IPP (Soluble inorganic pyrophosphatase), Oryza sativa [Q0DYB1]

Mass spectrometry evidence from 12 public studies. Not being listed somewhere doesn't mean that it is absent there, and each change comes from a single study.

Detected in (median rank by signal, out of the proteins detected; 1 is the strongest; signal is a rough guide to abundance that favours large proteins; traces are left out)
• leaf (Oryza sativa with Schizotetranychus oryzae); no. 160 of 510 (1 study)
• leaf; no. 570 of 4500 (8 studies, middle half 220 to 1900)
• anther; no. 590 of 1700 (1 study)
• leaf (Oryza sativa with Magnaporthe oryzae); no. 770 of 2300 (1 study)
• cultured cells; no. 1000 of 1900 (1 study)
• seedling; no. 1900 of 4200 (1 study)
• seed; no. 2800 of 6000 (1 study)
• shoot; no. 2700 of 4300 (1 study)
• shoot (Oryza sativa with Rhizoctonia solani); no. 2700 of 4300 (1 study)